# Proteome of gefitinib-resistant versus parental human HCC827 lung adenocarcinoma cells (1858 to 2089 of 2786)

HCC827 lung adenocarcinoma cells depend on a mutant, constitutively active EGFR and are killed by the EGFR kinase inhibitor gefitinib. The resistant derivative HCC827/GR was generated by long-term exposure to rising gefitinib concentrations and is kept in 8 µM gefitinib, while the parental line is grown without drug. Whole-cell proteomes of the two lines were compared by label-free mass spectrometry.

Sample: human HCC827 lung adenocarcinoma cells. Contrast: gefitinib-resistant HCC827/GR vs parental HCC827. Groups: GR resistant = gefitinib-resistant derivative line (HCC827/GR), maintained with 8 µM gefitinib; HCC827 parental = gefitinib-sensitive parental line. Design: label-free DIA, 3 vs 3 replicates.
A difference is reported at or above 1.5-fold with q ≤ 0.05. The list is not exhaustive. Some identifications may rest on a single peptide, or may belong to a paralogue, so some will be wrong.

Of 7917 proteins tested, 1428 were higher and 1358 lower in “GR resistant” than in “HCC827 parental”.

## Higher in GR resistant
NTPCR Cancer-related nucleoside-triphosphatase [Q9BSD7]; 2×
DIP2B Disco-interacting protein 2 homolog B [Q9P265]; 2×
AFTPH Aftiphilin [Q6ULP2]; 2×
HIBCH 3-hydroxyisobutyryl-CoA hydrolase, mitochondrial [Q6NVY1]; 2×
PTPN14 Tyrosine-protein phosphatase non-receptor type 14 [Q15678]; 2×
E2F3 Transcription factor E2F3 [O00716]; 2×
HMGCL Hydroxymethylglutaryl-CoA lyase, mitochondrial [P35914]; 2×
ARHGEF28 Rho guanine nucleotide exchange factor 28 [Q8N1W1]; 2×
DDAH2 Putative hydrolase DDAH2 [O95865]; 2×
PPME1 Protein phosphatase methylesterase 1 [Q9Y570]; 2×
CTSO Cathepsin O [P43234]; 2×
CARMIL1 F-actin-uncapping protein LRRC16A [Q5VZK9]; 2×
MFGE8 Lactadherin [Q08431]; 2×
PRDX2 Peroxiredoxin-2 [P32119]; 2×
SNX4 Sorting nexin-4 [O95219]; 2×
PRSS23 Serine protease 23 [O95084]; 2×
MTFMT Methionyl-tRNA formyltransferase, mitochondrial [Q96DP5]; 2×
IMPACT Protein IMPACT [Q9P2X3]; 2×
C1RL Complement C1r subcomponent-like protein [Q9NZP8]; 2×
GNAS Guanine nucleotide-binding protein G(s) subunit alpha isoforms XLas [Q5JWF2]; 2×
PLOD2 Procollagen-lysine,2-oxoglutarate 5-dioxygenase 2 [O00469]; 2×
ACO2 Aconitate hydratase, mitochondrial [Q99798]; 2×
COX6B1 Cytochrome c oxidase subunit 6B1 [P14854]; 2×
MACF1 Microtubule-actin cross-linking factor 1, isoforms 1/2/3/4/5 [Q9UPN3]; 2×
ARL8B ADP-ribosylation factor-like protein 8B [Q9NVJ2]; 2×
LDHA L-lactate dehydrogenase A chain [P00338]; 2×
NCOA4 Nuclear receptor coactivator 4 [Q13772]; 2×
ARHGAP27 Rho GTPase-activating protein 27 [Q6ZUM4]; 2×
SCD Stearoyl-CoA desaturase [O00767]; 2×
KRT18 Keratin, type I cytoskeletal 18 [P05783]; 2×
AIFM1 Apoptosis-inducing factor 1, mitochondrial [O95831]; 1.9×
GPC1 Glypican-1 [P35052]; 1.9×
MVD Diphosphomevalonate decarboxylase [P53602]; 1.9×
TMLHE Trimethyllysine dioxygenase, mitochondrial [Q9NVH6]; 1.9×
TMEM177 Transmembrane protein 177 [Q53S58]; 1.9×
ARHGAP29 Rho GTPase-activating protein 29 [Q52LW3]; 1.9×
SPATS2 Spermatogenesis-associated serine-rich protein 2 [Q86XZ4]; 1.9×
VAMP3 Vesicle-associated membrane protein 3 [Q15836]; 1.9×
RPS6KC1 Ribosomal protein S6 kinase delta-1 [Q96S38]; 1.9×
PACS1 Phosphofurin acidic cluster sorting protein 1 [Q6VY07]; 1.9×
COX4I1 Cytochrome c oxidase subunit 4 isoform 1, mitochondrial [P13073]; 1.9×
PLA2G4A Cytosolic phospholipase A2 [P47712]; 1.9×
SLC7A5 Large neutral amino acids transporter small subunit 1 [Q01650]; 1.9×
B4GALT5 Beta-1,4-galactosyltransferase 5 [O43286]; 1.9×
COX14 Cytochrome c oxidase assembly protein COX14 [Q96I36]; 1.9×
RNF166 E3 ubiquitin-protein ligase RNF166 [Q96A37]; 1.9×
LDHB L-lactate dehydrogenase B chain [P07195]; 1.9×
SHOC2 Leucine-rich repeat protein SHOC-2 [Q9UQ13]; 1.9×
VPS18 Vacuolar protein sorting-associated protein 18 homolog [Q9P253]; 1.9×
MAPRE3 Microtubule-associated protein RP/EB family member 3 [Q9UPY8]; 1.9×
BPHL Serine hydrolase BPHL [Q86WA6]; 1.9×
GAMT Guanidinoacetate N-methyltransferase [Q14353]; 1.9×
CLU Clusterin [P10909]; 1.9×
DLG1 Disks large homolog 1 [Q12959]; 1.9×
STX12 Syntaxin-12 [Q86Y82]; 1.9×
SLC67A1 Solute carrier family 67 member A1 [Q96BI1]; 1.9×
SFT2D3 Vesicle transport protein SFT2C [Q587I9]; 1.9×
DPP4 Dipeptidyl peptidase 4 [P27487]; 1.9×
INSR Insulin receptor [P06213]; 1.9×
WDR35 WD repeat-containing protein 35 [Q9P2L0]; 1.9×
CPNE2 Copine-2 [Q96FN4]; 1.9×
TBC1D2 TBC1 domain family member 2A [Q9BYX2]; 1.9×
KLC2 Kinesin light chain 2 [Q9H0B6]; 1.9×
AK4 Adenylate kinase 4, mitochondrial [P27144]; 1.9×
SQSTM1 Sequestosome-1 [Q13501]; 1.9×
TCIRG1 V-type proton ATPase 116 kDa subunit a 3 [Q13488]; 1.9×
UNC13B Protein unc-13 homolog B [O14795]; 1.9×
APOOL MICOS complex subunit MIC27 [Q6UXV4]; 1.9×
SDCBP Syntenin-1 [O00560]; 1.9×
SACM1L Phosphatidylinositol-3-phosphatase SAC1 [Q9NTJ5]; 1.9×
CCS Copper chaperone for superoxide dismutase [O14618]; 1.9×
SLC41A3 Solute carrier family 41 member 3 [Q96GZ6]; 1.9×
CAMLG Guided entry of tail-anchored proteins factor CAMLG [P49069]; 1.9×
ECI2 Enoyl-CoA delta isomerase 2 [O75521]; 1.9×
ANXA5 Annexin A5 [P08758]; 1.9×
CXADR Coxsackievirus and adenovirus receptor [P78310]; 1.9×
RBM4 RNA-binding protein 4 [Q9BWF3]; 1.9×
NCSTN Nicastrin [Q92542]; 1.9×
SH3BP5L SH3 domain-binding protein 5-like [Q7L8J4]; 1.9×
HMBS Porphobilinogen deaminase [P08397]; 1.9×
RAI14 Ankycorbin [Q9P0K7]; 1.9×
DCTN2 Dynactin subunit 2 [Q13561]; 1.9×
HSPB1 Heat shock protein beta-1 [P04792]; 1.9×
IQGAP2 Ras GTPase-activating-like protein IQGAP2 [Q13576]; 1.9×
CLCN3 H(+)/Cl(-) exchange transporter 3 [P51790]; 1.9×
S100A10 Protein S100-A10 [P60903]; 1.9×
MFSD1 Lysosomal dipeptide transporter MFSD1 [Q9H3U5]; 1.9×
CD59 CD59 glycoprotein [P13987]; 1.9×
ACADSB Short/branched chain specific acyl-CoA dehydrogenase, mitochondrial [P45954]; 1.9×
CREG1 Protein CREG1 [O75629]; 1.9×
NPEPPS Puromycin-sensitive aminopeptidase [P55786]; 1.9×
APOBEC3C DNA dC->dU-editing enzyme APOBEC-3C [Q9NRW3]; 1.9×
DPYSL2 Dihydropyrimidinase-related protein 2 [Q16555]; 1.9×
OXSR1 Serine/threonine-protein kinase OSR1 [O95747]; 1.9×
GGACT Gamma-glutamylaminecyclotransferase [Q9BVM4]; 1.9×
SORBS1 Sorbin and SH3 domain-containing protein 1 [Q9BX66]; 1.9×
RDH14 Retinol dehydrogenase 14 [Q9HBH5]; 1.9×
ATP6V1G1 V-type proton ATPase subunit G 1 [O75348]; 1.9×
MGAT4B Alpha-1,3-mannosyl-glycoprotein 4-beta-N-acetylglucosaminyltransferase B [Q9UQ53]; 1.9×
GALK1 Galactokinase [P51570]; 1.9×
VPS39 Vam6/Vps39-like protein [Q96JC1]; 1.9×
ATP11A Phospholipid-transporting ATPase IH [P98196]; 1.9×
ADAM9 Disintegrin and metalloproteinase domain-containing protein 9 [Q13443]; 1.9×
GBP2 Guanylate-binding protein 2 [P32456]; 1.9×
TMEM132A Transmembrane protein 132A [Q24JP5]; 1.9×
CLDND1 Claudin domain-containing protein 1 [Q9NY35]; 1.9×
DIP2A Disco-interacting protein 2 homolog A [Q14689]; 1.9×
PLD3 5'-3' exonuclease PLD3 [Q8IV08]; 1.9×
TRPM4 Transient receptor potential cation channel subfamily M member 4 [Q8TD43]; 1.9×
LAMTOR3 Ragulator complex protein LAMTOR3 [Q9UHA4]; 1.9×
EHBP1 EH domain-binding protein 1 [Q8NDI1]; 1.9×
PIK3R1 Phosphatidylinositol 3-kinase regulatory subunit alpha [P27986]; 1.9×
DDHD2 Triacylglycerol hydrolase DDHD2 [O94830]; 1.9×
PRKACB cAMP-dependent protein kinase catalytic subunit beta [P22694]; 1.8×
COX8A Cytochrome c oxidase subunit 8A, mitochondrial [P10176]; 1.8×
HEXA Beta-hexosaminidase subunit alpha [P06865]; 1.8×

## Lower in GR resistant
PMF1 Polyamine-modulated factor 1 [Q6P1K2]; 1.8×
NDUFAF8 NADH dehydrogenase [ubiquinone] 1 alpha subcomplex assembly factor 8 [A1L188]; 1.8×
CD2AP CD2-associated protein [Q9Y5K6]; 1.8×
KNTC1 Kinetochore-associated protein 1 [P50748]; 1.8×
MAD2L1 Mitotic spindle assembly checkpoint protein MAD2A [Q13257]; 1.8×
PRC1 Protein regulator of cytokinesis 1 [O43663]; 1.8×
EXOSC5 Exosome complex component RRP46 [Q9NQT4]; 1.8×
DR1 Protein Dr1 [Q01658]; 1.8×
HAUS1 HAUS augmin-like complex subunit 1 [Q96CS2]; 1.8×
GINS3 DNA replication complex GINS protein PSF3 [Q9BRX5]; 1.8×
BAZ1A Bromodomain adjacent to zinc finger domain protein 1A [Q9NRL2]; 1.8×
NOP58 Nucleolar protein 58 [Q9Y2X3]; 1.8×
ALDH1A3 Retinaldehyde dehydrogenase 3 [P47895]; 1.8×
RPUSD2 Pseudouridylate synthase RPUSD2 [Q8IZ73]; 1.8×
MDN1 Midasin [Q9NU22]; 1.8×
SERBP1 SERPINE1 mRNA-binding protein 1 [Q8NC51]; 1.8×
SRFBP1 Serum response factor-binding protein 1 [Q8NEF9]; 1.8×
CDC25C M-phase inducer phosphatase 3 [P30307]; 1.8×
YAE1 Protein YAE1 homolog [Q9NRH1]; 1.8×
NAA10 N-alpha-acetyltransferase 10 [P41227]; 1.8×
POLE DNA polymerase epsilon catalytic subunit A [Q07864]; 1.8×
ZNF593 Zinc finger protein 593 [O00488]; 1.8×
TRIP13 Pachytene checkpoint protein 2 homolog [Q15645]; 1.8×
PAICS Bifunctional phosphoribosylaminoimidazole carboxylase/phosphoribosylaminoimidazole succinocarboxamide synthetase [P22234]; 1.8×
FERMT1 Fermitin family homolog 1 [Q9BQL6]; 1.8×
ZC2HC1A Zinc finger C2HC domain-containing protein 1A [Q96GY0]; 1.8×
IP6K1 Inositol hexakisphosphate kinase 1 [Q92551]; 1.8×
PCK2 Phosphoenolpyruvate carboxykinase [GTP], mitochondrial [Q16822]; 1.8×
RBMS3 RNA-binding motif, single-stranded-interacting protein 3 [Q6XE24]; 1.8×
DNAJC9 DnaJ homolog subfamily C member 9 [Q8WXX5]; 1.8×
ALG10 Dol-P-Glc:Glc(2)Man(9)GlcNAc(2)-PP-Dol alpha-1,2-glucosyltransferase [Q5BKT4]; 1.8×
SPOP Speckle-type POZ protein [O43791]; 1.8×
WRAP53 Telomerase Cajal body protein 1 [Q9BUR4]; 1.8×
DDX56 Probable ATP-dependent RNA helicase DDX56 [Q9NY93]; 1.8×
CCDC88C Protein Daple [Q9P219]; 1.8×
SORL1 Sortilin-related receptor [Q92673]; 1.8×
GPKOW G-patch domain and KOW motifs-containing protein [Q92917]; 1.8×
INTS11 Integrator complex subunit 11 [Q5TA45]; 1.8×
PRKD3 Serine/threonine-protein kinase D3 [O94806]; 1.8×
PPP2R5A Serine/threonine-protein phosphatase 2A 56 kDa regulatory subunit alpha isoform [Q15172]; 1.8×
UTP4 U3 small nucleolar RNA-associated protein 4 homolog [Q969X6]; 1.8×
RAI1 Retinoic acid-induced protein 1 [Q7Z5J4]; 1.8×
ALCAM CD166 antigen [Q13740]; 1.8×
GNL2 Nucleolar GTP-binding protein 2 [Q13823]; 1.8×
RSRC2 Arginine/serine-rich coiled-coil protein 2 [Q7L4I2]; 1.8×
CBX4 E3 SUMO-protein ligase CBX4 [O00257]; 1.8×
MED6 Mediator of RNA polymerase II transcription subunit 6 [O75586]; 1.8×
PSAT1 Phosphoserine aminotransferase [Q9Y617]; 1.8×
ZC3H15 Zinc finger CCCH domain-containing protein 15 [Q8WU90]; 1.8×
KYNU Kynureninase [Q16719]; 1.8×
UBTF Nucleolar transcription factor 1 [P17480]; 1.8×
RIOX1 Ribosomal oxygenase 1 [Q9H6W3]; 1.8×
B3GALNT2 UDP-GalNAc:beta-1,3-N-acetylgalactosaminyltransferase 2 [Q8NCR0]; 1.8×
FRK Tyrosine-protein kinase FRK [P42685]; 1.8×
RCL1 RNA 3'-terminal phosphate cyclase-like protein [Q9Y2P8]; 1.8×
RSL1D1 Ribosomal L1 domain-containing protein 1 [O76021]; 1.7×
TUT1 Speckle targeted PIP5K1A-regulated poly(A) polymerase [Q9H6E5]; 1.7×
HPSE Heparanase [Q9Y251]; 1.7×
ZC3H14 Zinc finger CCCH domain-containing protein 14 [Q6PJT7]; 1.7×
TNRC6A Trinucleotide repeat-containing gene 6A protein [Q8NDV7]; 1.7×
CTNNBIP1 Beta-catenin-interacting protein 1 [Q9NSA3]; 1.7×
EXOSC9 Exosome complex component RRP45 [Q06265]; 1.7×
FANCI Fanconi anemia group I protein [Q9NVI1]; 1.7×
DCAF16 DDB1- and CUL4-associated factor 16 [Q9NXF7]; 1.7×
EXOSC2 Exosome complex component RRP4 [Q13868]; 1.7×
RANGRF Ran guanine nucleotide release factor [Q9HD47]; 1.7×
CCDC85C Coiled-coil domain-containing protein 85C [A6NKD9]; 1.7×
ZNF512B Zinc finger protein 512B [Q96KM6]; 1.7×
NOS1AP Carboxyl-terminal PDZ ligand of neuronal nitric oxide synthase protein [O75052]; 1.7×
ASCC2 Activating signal cointegrator 1 complex subunit 2 [Q9H1I8]; 1.7×
UTP25 U3 small nucleolar RNA-associated protein 25 homolog [Q68CQ4]; 1.7×
ANKRD28 Serine/threonine-protein phosphatase 6 regulatory ankyrin repeat subunit A [O15084]; 1.7×
DHPS Deoxyhypusine synthase [P49366]; 1.7×
ADISSP Adipose-secreted signaling protein [Q9GZN8]; 1.7×
GEMIN6 Gem-associated protein 6 [Q8WXD5]; 1.7×
SET Protein SET [Q01105]; 1.7×
PPIL2 RING-type E3 ubiquitin-protein ligase PPIL2 [Q13356]; 1.7×
DAXX Death domain-associated protein 6 [Q9UER7]; 1.7×
UBE2E1 Ubiquitin-conjugating enzyme E2 E1 [P51965]; 1.7×
HNRNPA3 Heterogeneous nuclear ribonucleoprotein A3 [P51991]; 1.7×
USP25 Ubiquitin carboxyl-terminal hydrolase 25 [Q9UHP3]; 1.7×
SMIM8 Small integral membrane protein 8 [Q96KF7]; 1.7×
SMCHD1 Structural maintenance of chromosomes flexible hinge domain-containing protein 1 [A6NHR9]; 1.7×
GNL1 Guanine nucleotide-binding protein-like 1 [P36915]; 1.7×
ARHGAP45 Rho GTPase-activating protein 45 [Q92619]; 1.7×
ZBTB11 Zinc finger and BTB domain-containing protein 11 [O95625]; 1.7×
EXOSC8 Exosome complex component RRP43 [Q96B26]; 1.7×
FTSJ1 tRNA (cytidine(32)/guanosine(34)-2'-O)-methyltransferase [Q9UET6]; 1.7×
MEPCE 7SK snRNA methylphosphate capping enzyme [Q7L2J0]; 1.7×
ESS2 Splicing factor ESS-2 homolog [Q96DF8]; 1.7×
SNAPC3 snRNA-activating protein complex subunit 3 [Q92966]; 1.7×
HSPA13 Heat shock 70 kDa protein 13 [P48723]; 1.7×
RBM8A RNA-binding protein 8A [Q9Y5S9]; 1.7×
MRTFB Myocardin-related transcription factor B [Q9ULH7]; 1.7×
GEMIN4 Gem-associated protein 4 [P57678]; 1.7×
BTN2A1 Butyrophilin subfamily 2 member A1 [Q7KYR7]; 1.7×
CIZ1 Cip1-interacting zinc finger protein [Q9ULV3]; 1.7×
NOSIP Nitric oxide synthase-interacting protein [Q9Y314]; 1.7×
GEMIN8 Gem-associated protein 8 [Q9NWZ8]; 1.7×
ACTR5 Actin-related protein 5 [Q9H9F9]; 1.7×
TRIM26 Tripartite motif-containing protein 26 [Q12899]; 1.7×
MTCH1 Mitochondrial carrier homolog 1 [Q9NZJ7]; 1.7×
ABTB3 Ankyrin repeat- and BTB/POZ domain-containing protein 3 [A6QL63]; 1.7×
CENPV Centromere protein V [Q7Z7K6]; 1.7×
UTP15 U3 small nucleolar RNA-associated protein 15 homolog [Q8TED0]; 1.7×
SMARCA5 SWI/SNF-related matrix-associated actin-dependent regulator of chromatin subfamily A member 5 [O60264]; 1.7×
GTF2A2 Transcription initiation factor IIA subunit 2 [P52657]; 1.7×
STUB1 E3 ubiquitin-protein ligase CHIP [Q9UNE7]; 1.7×
RRP12 RRP12-like protein [Q5JTH9]; 1.7×
WDR89 WD repeat-containing protein 89 [Q96FK6]; 1.7×
ITGB2 Integrin beta-2 [P05107]; 1.7×
TMEM186 Transmembrane protein 186 [Q96B77]; 1.7×
LIMA1 LIM domain and actin-binding protein 1 [Q9UHB6]; 1.7×
CCDC71L Coiled-coil domain-containing protein 71L [Q8N9Z2]; 1.7×
UBLCP1 Ubiquitin-like domain-containing CTD phosphatase 1 [Q8WVY7]; 1.7×
HAUS5 HAUS augmin-like complex subunit 5 [O94927]; 1.7×